Chlorocebus sabaeus SCRN1 (Secernin 1)

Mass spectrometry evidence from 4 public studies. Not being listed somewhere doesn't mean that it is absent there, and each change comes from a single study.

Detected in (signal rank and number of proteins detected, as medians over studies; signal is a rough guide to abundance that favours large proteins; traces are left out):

- Vero E6 cells [rank 1800 of 5100 (2 studies)]
- Vero E6 cells (Chlorocebus sabaeus with Severe acute respiratory syndrome coronavirus 2) [rank 1800 of 4400 (3 studies, 1700 to 2300)]
- COS-7 cells [rank 2900 of 7900 (1 study)]